**TCP1 – T-complex protein 1 subunit alpha in Macaca fascicularis**

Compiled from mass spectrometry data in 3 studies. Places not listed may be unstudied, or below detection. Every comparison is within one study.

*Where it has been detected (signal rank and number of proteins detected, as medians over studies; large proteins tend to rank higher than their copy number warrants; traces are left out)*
sperm [no. 100 of 1500 (1 study)]
spinal cord [no. 280 of 5200 (1 study)]
cerebral cortex [no. 360 of 5300 (1 study)]

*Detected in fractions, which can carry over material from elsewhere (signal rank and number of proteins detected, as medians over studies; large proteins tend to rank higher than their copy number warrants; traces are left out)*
cerebral cortex, synaptosomes [no. 800 of 7900 (1 study)]

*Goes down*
sperm of adult cynomolgus macaques; cryopreservation without AFP III vs fresh: 1.6× (n=3)